# Allysine

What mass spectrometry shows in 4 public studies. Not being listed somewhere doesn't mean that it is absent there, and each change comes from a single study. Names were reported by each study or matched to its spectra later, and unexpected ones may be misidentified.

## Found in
• fruit (Eriobotrya japonica): 1 study
• feces (Homo sapiens): 1 study
• liver (Mus musculus): 1 study
• embryonic liver (Mus musculus): 1 study
• embryonic cerebrospinal fluid (Mus musculus): 1 study